PC 42:2

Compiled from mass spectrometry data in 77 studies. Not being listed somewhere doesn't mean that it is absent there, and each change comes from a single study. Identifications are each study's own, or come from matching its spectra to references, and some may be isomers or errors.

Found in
- blood plasma (Homo sapiens): 8 studies
- liver (Mus musculus): 7 studies
- blood serum (Homo sapiens): 6 studies
- blood plasma (Mus musculus): 6 studies
- blood plasma (Rattus norvegicus): 4 studies
- brain (Mus musculus): 3 studies
- skeletal muscle (Mus musculus): 3 studies
- blood serum (Mus musculus): 3 studies
- sciatic nerve (Mus musculus): 3 studies
- blood serum (Rattus norvegicus): 3 studies
- Huh-7 Lok cells (Homo sapiens): 2 studies
- MIA PaCa-2 cells (Homo sapiens): 2 studies
- kidney (Mus musculus): 2 studies
- cerebral cortex (Mus musculus): 2 studies
- lung airways (Mus musculus): 2 studies
- lung (Mus musculus): 2 studies
- eggs (Aedes albopictus): 1 study
- blood serum (Bos taurus): 1 study
- skeletal muscle (Danio rerio): 1 study
- head (Drosophila melanogaster): 1 study
- urine (Homo sapiens): 1 study
- Huh7 cells (Homo sapiens): 1 study
- K562 cells (Homo sapiens): 1 study
- BT-549 cells (Homo sapiens): 1 study
- melanoma xenograft tumor (Homo sapiens with Mus musculus): 1 study
- prostate (Homo sapiens): 1 study
- 22Rv1 cells (Homo sapiens): 1 study
- induced pluripotent stem cells (Homo sapiens): 1 study
- pluripotent stem cells (Homo sapiens): 1 study
- definitive endoderm (Homo sapiens): 1 study
- anterior foregut endoderm (Homo sapiens): 1 study
- lung progenitor cells (Homo sapiens): 1 study
- HEK293T cells (Homo sapiens): 1 study
- A375 cells (Homo sapiens): 1 study
- HCT116 spheroids (Homo sapiens): 1 study
- HT-29 spheroids (Homo sapiens): 1 study
- U2OS cells (Homo sapiens): 1 study
- PANC-1 cells (Homo sapiens): 1 study
- frontal cortex (Homo sapiens): 1 study
- foreskin fibroblasts (Homo sapiens with human cytomegalovirus): 1 study
- foreskin fibroblasts (Homo sapiens): 1 study
- foreskin fibroblasts (Homo sapiens with Human betaherpesvirus 5): 1 study
- umbilical vein endothelial cells (Homo sapiens): 1 study
- ARPE-19 cells (Homo sapiens): 1 study
- MRC-5 cells (Homo sapiens): 1 study
- MRC-9 cells (Homo sapiens): 1 study
- HT-1080 cells (Homo sapiens): 1 study
- foreskin fibroblasts (Human betaherpesvirus 5): 1 study
- umbilical vein endothelial cells (Human betaherpesvirus 5): 1 study
- ARPE-19 cells (Human betaherpesvirus 5): 1 study
- MRC-5 cells (Human betaherpesvirus 5): 1 study
- MRC-9 cells (Human betaherpesvirus 5): 1 study
- brain (Mesocricetus auratus): 1 study
- C2C12 cells (Mus musculus): 1 study
- brown adipose tissue (Mus musculus): 1 study
- ear skin (Mus musculus): 1 study
- eye (Mus musculus): 1 study
- testis (Mus musculus): 1 study
- retina (Mus musculus): 1 study
- dorsal root ganglion (Mus musculus): 1 study
- epididymal adipose tissue (Mus musculus): 1 study
- RAW264.7 cells (Mus musculus): 1 study
- lung (Mus musculus with Mycobacterium tuberculosis): 1 study
- spinal cord (Mus musculus): 1 study
- heart (Mus musculus): 1 study
- heart ventricle (Mus musculus): 1 study
- mPDAC1 cells (Mus musculus): 1 study
- pancreatic cancer cells (Mus musculus): 1 study
- feces (Mus musculus): 1 study
- blood serum (Oncorhynchus mykiss): 1 study
- supraspinatus muscle (Rattus norvegicus): 1 study
- distal colon (Rattus norvegicus): 1 study
- colon (Rattus norvegicus): 1 study
- intestinal neoplasm (Rattus norvegicus): 1 study
- liver (Rattus norvegicus): 1 study
- hippocampus (Rattus norvegicus): 1 study
- heart (Rattus norvegicus): 1 study
- kidney (Rattus norvegicus): 1 study
- lung (Rattus norvegicus): 1 study
- cultured cells (Trypanosoma brucei brucei): 1 study

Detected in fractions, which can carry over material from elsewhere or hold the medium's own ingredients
- culture medium (Cricetulus griseus): 1 study
- endometrial mesenchymal stem cells, culture medium (Homo sapiens): 1 study
- frontal cortex, extracellular vesicles (Homo sapiens): 1 study
- RAW264.7 cells, dense microsomes (Mus musculus): 1 study
- RAW264.7 cells, mitochondria (Mus musculus): 1 study
- RAW264.7 cells, nucleus (Mus musculus): 1 study
- RAW264.7 cells, plasma membrane (Mus musculus): 1 study
- skeletal muscle, mitochondria (Mus musculus): 1 study

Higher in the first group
- long-chain triglyceride ketogenic diet vs control diet — plasma of mice bearing WM3000 human melanoma xenografts — 1.5x (n=12)
- LCT-MCT ketogenic diet vs control diet — plasma of mice bearing WM3000 human melanoma xenografts — 1.7x (n=12)
- long-chain triglyceride ketogenic diet vs control diet — plasma of mice bearing WM3311 human melanoma xenografts — 1.7x (n=10)
- LCT-MCT ketogenic diet vs control diet — plasma of mice bearing WM3311 human melanoma xenografts — 1.7x (n=10); this study has 2 more such comparisons
- lauric acid-rich diet vs normal chow, both with vehicle — plasma of female mice with experimental autoimmune encephalomyelitis — 2.4x (n=9)

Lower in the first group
- high-fat diet vs low-fat control diet, after meal — blood plasma of rats fed a high-fat diet vs blood plasma of rats fed a low-fat control diet — 1.5x (n=10)
- alkylglycerol diet vs standard chow, in dilated cardiomyopathy — blood plasma of 26-week-old female mice — 2.6x (n=7)
- alkylglycerol diet vs standard chow, in non-transgenic mice — blood plasma of 26-week-old female mice — 2.7x (n=11)
- alkylglycerol diet vs standard chow, in dilated cardiomyopathy — blood plasma of 26-week-old male mice — 2.6x (n=8)
- Cre-positive (Myrf loss) vs Cre-negative, 6 weeks after tamoxifen — brain of Plp1-iCKO-Myrf mice — 1.6x (n=3)
- Cre-positive (Myrf loss) vs Cre-negative, 12 weeks after tamoxifen — brain of Plp1-iCKO-Myrf mice — 2x (n=5)
- Cre-positive (Myrf loss) vs Cre-negative, 18 weeks after tamoxifen — brain of Plp1-iCKO-Myrf mice — 1.7x (n=6)
- cerulenin (IC50, 48 h) vs control — human HCT 116 colorectal cancer spheroids — 1.7x (n=5)
- alkylglycerol diet vs standard chow, in non-transgenic mice — ventricles of 26-week-old female mice — 2.2x (n=11)
- alkylglycerol diet vs standard chow, in dilated cardiomyopathy — ventricles of 26-week-old male mice — 1.7x (n=8)
- alkylglycerol diet vs standard chow, in non-transgenic mice — ventricles of 26-week-old male mice — 2.4x (n=7)
- 1000 nM methotrexate (24 h) vs vehicle — human K562 cells — 2.7x (n=10)
- 12 weeks after Mycobacterium tuberculosis infection vs uninfected — lung of adult female BALB/c mice — 2x (n=5)
- alpha-eleostearic acid (50 uM, 24 h) vs vehicle, in TIFM — mouse pancreatic ductal adenocarcinoma mPDAC1 cells cultured in tumor interstitial fluid medium (TIFM) — 2.2x (n=3)
- alpha-eleostearic acid (50 uM, 24 h) vs vehicle, in TIFM plus arginine — mouse pancreatic ductal adenocarcinoma mPDAC1 cells cultured in TIFM supplemented with arginine (1.149 mM) — 2x (n=3)
- tung oil-BSA vs fatty acid-free BSA, cells in TIFM — mouse mPDAC1 pancreatic cancer cells cultured in TIFM (tumor interstitial fluid medium) — 3.1x (n=3)
- arginine supplementation (1.149 mM) vs none, in TIFM with lipid-replete serum — KrasG12D; Trp53-null mouse pancreatic ductal adenocarcinoma cells (mPDAC1) cultured in TIFM supplemented with 1.149 mM arginine vs KrasG12D; Trp53-null mouse pancreatic ductal adenocarcinoma cells (mPDAC1) cultured in TIFM — 2.8x (n=3)
- Cre-positive (Myrf loss) vs Cre-negative, 12 weeks after tamoxifen — spinal cord of Plp1-iCKO-Myrf mice — 2.9x (n=5)
- Cre-positive (Myrf loss) vs Cre-negative, 18 weeks after tamoxifen — spinal cord of Plp1-iCKO-Myrf mice — 2.7x (n=8)
- Cre-positive (Myrf loss) vs Cre-negative, 24 weeks after tamoxifen — spinal cord of Plp1-iCKO-Myrf mice — 1.6x (n=3)
- dimerizer (24 h) vs untreated — human U2OS osteosarcoma cells expressing Dmr-PERK — 1.9x (n=3)